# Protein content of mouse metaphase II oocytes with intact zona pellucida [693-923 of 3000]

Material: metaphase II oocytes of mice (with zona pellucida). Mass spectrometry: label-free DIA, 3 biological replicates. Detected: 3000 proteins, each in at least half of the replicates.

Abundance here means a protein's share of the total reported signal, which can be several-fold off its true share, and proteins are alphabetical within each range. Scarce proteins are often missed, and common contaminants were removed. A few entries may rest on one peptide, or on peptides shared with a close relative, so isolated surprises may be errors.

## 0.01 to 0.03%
gene	protein_name
Aars1	Alanine--tRNA ligase, cytoplasmic
Acadsb	Short/branched chain specific acyl-CoA dehydrogenase, mitochondrial
Actr1a	Alpha-centractin
Adam10	Disintegrin and metalloproteinase domain-containing protein 10
Afdn	Afadin
Aip	AH receptor-interacting protein
Alb	Albumin
Aldh6a1	Methylmalonate-semialdehyde/malonate-semialdehyde dehydrogenase [acylating], mitochondrial
Ap1m1	AP-1 complex subunit mu-1
Ap2s1	AP-2 complex subunit sigma
Arhgap12	Rho GTPase-activating protein 12
Arhgef39	Rho guanine nucleotide exchange factor 39
Arl3	ADP-ribosylation factor-like protein 3
Arpc1b	Actin-related protein 2/3 complex subunit 1B
Asz1	Ankyrin repeat, SAM and basic leucine zipper domain-containing protein 1
Atp5f1d	ATP synthase F(1) complex subunit delta, mitochondrial
Atp5f1e	ATP synthase F(1) complex subunit epsilon, mitochondrial
Atp5pd	ATP synthase peripheral stalk subunit d, mitochondrial
Atp6v0d1	V-type proton ATPase subunit d 1
Atp6v1f	V-type proton ATPase subunit F
Bod1	Biorientation of chromosomes in cell division protein 1
Camsap3	Calmodulin-regulated spectrin-associated protein 3
Cand2	Cullin-associated NEDD8-dissociated protein 2
Capn1	Calpain-1 catalytic subunit
Cdc42	Cell division control protein 42 homolog
Chmp1a	Charged multivesicular body protein 1a
Chmp2a	Charged multivesicular body protein 2a
Chmp4b	Charged multivesicular body protein 4b
Clpb	Mitochondrial disaggregase
Clybl	Citramalyl-CoA lyase, mitochondrial
Cmpk1	UMP-CMP kinase
Cnpy4	Protein canopy homolog 4
Coasy	Bifunctional coenzyme A synthase
Copb1	Coatomer subunit beta
Copg1	Coatomer subunit gamma-1
Cops5	COP9 signalosome complex subunit 5
Cox5b	Cytochrome c oxidase subunit 5B, mitochondrial
Creld2	Protein disulfide isomerase Creld2
Csad	Cysteine sulfinic acid decarboxylase
Ctbp2	C-terminal-binding protein 2
Ctps1	CTP synthase 1
Cyb5a	Cytochrome b5
Cyb5b	Cytochrome b5 type B
Dbi	Acyl-CoA-binding protein
Dctn2	Dynactin subunit 2
Dhfr	Dihydrofolate reductase
Dnaaf5	Dynein axonemal assembly factor 5
Dnaja1	DnaJ homolog subfamily A member 1
Dnaja3	DnaJ homolog subfamily A member 3, mitochondrial
Dnajc13	DnaJ heat shock protein family (Hsp40) member C13
Dnajc3	DnaJ homolog subfamily C member 3
Dynll2	Dynein light chain 2, cytoplasmic
Echdc3	Enoyl-CoA hydratase domain-containing protein 3, mitochondrial
Efl1	Elongation factor-like GTPase 1
Eif3a	Eukaryotic translation initiation factor 3 subunit A
Eif3j1	Eukaryotic translation initiation factor 3 subunit J-A
Eif3k	Eukaryotic translation initiation factor 3 subunit K
Eif4h	Eukaryotic translation initiation factor 4H
Epb41l2	Band 4.1-like protein 2
Ero1b	ERO1-like protein beta
Erp44	Endoplasmic reticulum resident protein 44
Esd	S-formylglutathione hydrolase
Esrp1	Epithelial splicing regulatory protein 1
Esyt1	Extended synaptotagmin-1
Fbp1	Fructose-1,6-bisphosphatase 1
Fbxw27	F-box and WD-40 domain protein 27
Fhip1a	FHF complex subunit HOOK-interacting protein 1A
Fkbp8	Peptidyl-prolyl cis-trans isomerase FKBP8
Fsd1	Fibronectin type III and SPRY domain-containing protein 1
Fubp1	Far upstream element-binding protein 1
Gk	Glycerol kinase
Glmn	Glomulin
Gnpda2	Glucosamine-6-phosphate deaminase 2
Gsta2	Glutathione S-transferase A2
Gtse1	G2 and S phase-expressed protein 1
Hdlbp	Vigilin
Hmgb1	High mobility group protein B1
Hnrnpa1	Heterogeneous nuclear ribonucleoprotein A1
Hnrnpf	Heterogeneous nuclear ribonucleoprotein F
Hnrnpk	Heterogeneous nuclear ribonucleoprotein K
Hsd17b10	3-hydroxyacyl-CoA dehydrogenase type-2
Ipo9	Importin-9
Isca1	Iron-sulfur cluster assembly 1 homolog, mitochondrial
Ivd	Isovaleryl-CoA dehydrogenase, mitochondrial
Kgd4	Alpha-ketoglutarate dehydrogenase component 4
Khdc1b	KH homology domain-containing protein 1B
Kif2a	Kinesin-like protein KIF2A
Ktn1	Kinectin
Lman2	Vesicular integral-membrane protein VIP36
Lmo7	LIM domain only 7
Lpin2	Phosphatidate phosphatase LPIN2
Lrr1	Leucine-rich repeat protein 1
Lrrc59	Leucine-rich repeat-containing protein 59
Lrrn2	Leucine rich repeat protein 2, neuronal
Lsm1	U6 snRNA-associated Sm-like protein LSm1
Lsm6	U6 snRNA-associated Sm-like protein LSm6
Lyplal1	Lysophospholipase-like protein 1
Lyrm4	LYR motif-containing protein 4
Lyz1	Lysozyme C-1
Mapk3	Mitogen-activated protein kinase 3
Mapre1	Microtubule-associated protein RP/EB family member 1
Mapre2	Microtubule-associated protein RP/EB family member 2
Mcm2	DNA replication licensing factor MCM2
Micu1	Calcium uptake protein 1, mitochondrial
Mlec	Malectin
Mpst	3-mercaptopyruvate sulfurtransferase
Mtap	S-methyl-5'-thioadenosine phosphorylase
Mtch1	Mitochondrial carrier homolog 1
Mtcl1	Microtubule cross-linking factor 1
Mthfd1l	Monofunctional C1-tetrahydrofolate synthase, mitochondrial
Mtmr7	Phosphatidylinositol-3-phosphate phosphatase MTMR7
Mtmr9	Myotubularin-related protein 9
Mycbp	c-Myc-binding protein
Myo10	Unconventional myosin-X
Myo5b	Unconventional myosin-Vb
Naa35	N-alpha-acetyltransferase 35, NatC auxiliary subunit
Naalad2	N-acetylated-alpha-linked acidic dipeptidase 2
Nadk2	NAD kinase 2, mitochondrial
Naprt	Nicotinate phosphoribosyltransferase
Nceh1	Neutral cholesterol ester hydrolase 1
Ncln	BOS complex subunit NCLN
Ndufa8	NADH dehydrogenase [ubiquinone] 1 alpha subcomplex subunit 8
Ndufb6	NADH dehydrogenase [ubiquinone] 1 beta subcomplex subunit 6
Necap2	Adaptin ear-binding coat-associated protein 2
Nln	Neurolysin, mitochondrial
Nopchap1	NOP protein chaperone 1
Npepps	Puromycin-sensitive aminopeptidase
Nt5c2	Cytosolic purine 5'-nucleotidase
Nucb1	Nucleobindin-1
Nudt14	Uridine diphosphate glucose pyrophosphatase NUDT14
Nup93	Nuclear pore complex protein Nup93
Oas1d	Inactive 2'-5'-oligoadenylate synthase 1D
Paics	Bifunctional phosphoribosylaminoimidazole carboxylase/phosphoribosylaminoimidazole succinocarboxamide synthetase
Pcbd1	Pterin-4-alpha-carbinolamine dehydratase
Pcca	Propionyl-CoA carboxylase alpha chain, mitochondrial
Pcnp	PEST proteolytic signal-containing nuclear protein
Pdhb	Pyruvate dehydrogenase E1 component subunit beta, mitochondrial
Pdhx	Pyruvate dehydrogenase protein X component, mitochondrial
Pex11b	Peroxisomal membrane protein 11B
Pgm1	Phosphoglucomutase-1
Pgm2l1	Glucose 1,6-bisphosphate synthase
Pin1rt1	Peptidyl-prolyl cis-trans isomerase
Plac8	Placenta-specific gene 8 protein
Pnpo	Pyridoxine-5'-phosphate oxidase
Pole3	DNA polymerase epsilon subunit 3
Por	NADPH--cytochrome P450 reductase
Ppm1b	Protein phosphatase 1B
Ppp1r10	Serine/threonine-protein phosphatase 1 regulatory subunit 10
Ppp1r7	Protein phosphatase 1 regulatory subunit 7
Ppp2r5d	Serine/threonine-protein phosphatase 2A 56 kDa regulatory subunit
Preb	Guanine nucleotide-exchange factor SEC12
Prrc2c	Protein PRRC2C
Prune1	Exopolyphosphatase PRUNE1
Psma2	Proteasome subunit alpha type-2
Psma3	Proteasome subunit alpha type-3
Psma4	Proteasome subunit alpha type-4
Psmc3	26S proteasome regulatory subunit 6A
Psmc4	26S proteasome regulatory subunit 6B
Psmd1	26S proteasome non-ATPase regulatory subunit 1
Psmd10	26S proteasome non-ATPase regulatory subunit 10
Psmd2	26S proteasome non-ATPase regulatory subunit 2
Psmd6	26S proteasome non-ATPase regulatory subunit 6
Ptges3	Prostaglandin E synthase 3
Rab18	Ras-related protein Rab-18
Rab1b	Ras-related protein Rab-1B
Rab27b	Ras-related protein Rab-27B
Rab4a	Ras-related protein Rab-4A
Rab5a	Ras-related protein Rab-5A
Racgap1	Rac GTPase-activating protein 1
Rad23b	UV excision repair protein RAD23 homolog B
Rap1a/Rap1b	Ras-related protein Rap-1A
Rbmxl1	RNA binding motif protein, X-linked-like-1
Rbpms2	RNA-binding protein with multiple splicing 2
Rbx1	E3 ubiquitin-protein ligase RBX1
Rcc2	Protein RCC2
Relch	RAB11-binding protein RELCH
Rhoa	Transforming protein RhoA
Rnf185	E3 ubiquitin-protein ligase RNF185
Rpl10a	Large ribosomal subunit protein uL1
Rpl11	Large ribosomal subunit protein uL5
Rpl17	Large ribosomal subunit protein uL22
Rpl24	Large ribosomal subunit protein eL24
Rpl5	Large ribosomal subunit protein uL18
Rps20	Small ribosomal subunit protein uS10
Rps21	Small ribosomal subunit protein eS21
Rps28	Small ribosomal subunit protein eS28
Rraga	Ras-related GTP-binding protein A
Sars1	Serine--tRNA ligase, cytoplasmic
Scp2	Sterol carrier protein 2
Sdc1	Syndecan-1
Sdha	Succinate dehydrogenase [ubiquinone] flavoprotein subunit, mitochondrial
Sec31a	Protein transport protein Sec31A
Sec61b	Protein transport protein Sec61 subunit beta
Sin3a	Paired amphipathic helix protein Sin3a
Slc25a4	ADP/ATP translocase 1
Slc44a2	Choline transporter-like protein 2
Sod2	Superoxide dismutase [Mn], mitochondrial
Srrm2	Serine/arginine repetitive matrix protein 2
Srsf3	Serine/arginine-rich splicing factor 3
Srsf4	Serine/arginine-rich splicing factor 4
Ssb	Lupus La protein homolog
Sucla2	Succinate--CoA ligase [ADP-forming] subunit beta, mitochondrial
Sumo1	Small ubiquitin-related modifier 1
Sumo3	Small ubiquitin-related modifier 3
Synj1	Synaptojanin-1
Syvn1	E3 ubiquitin-protein ligase synoviolin
Taldo1	Transaldolase
Tbcc	Tubulin-specific chaperone C
Tbcd	Tubulin-specific chaperone D
Tecr	Very-long-chain enoyl-CoA reductase
Timm44	Mitochondrial import inner membrane translocase subunit TIM44
Tmsb10	Thymosin beta-10
Tnpo1	Transportin-1
Tpd52l2	Tumor protein D54
Trap1	Heat shock protein 75 kDa, mitochondrial
Trappc3	Trafficking protein particle complex subunit 3
Ttc1	Tetratricopeptide repeat protein 1
Txndc17	Thioredoxin domain-containing protein 17
Ube2i	SUMO-conjugating enzyme UBC9
Ubfd1	Ubiquitin domain-containing protein UBFD1
Ubxn4	UBX domain-containing protein 4
Uggt1	UDP-glucose:glycoprotein glucosyltransferase 1
Upp1	Uridine phosphorylase 1
Uqcrb	Cytochrome b-c1 complex subunit 7
Usp14	Ubiquitin carboxyl-terminal hydrolase 14
Usp19	Ubiquitin carboxyl-terminal hydrolase 19
Vcan	Versican core protein
Vdac3	Non-selective voltage-gated ion channel VDAC3
Vps29	Vacuolar protein sorting-associated protein 29
Wdr5	WD repeat-containing protein 5
Wnk2	Serine/threonine-protein kinase WNK2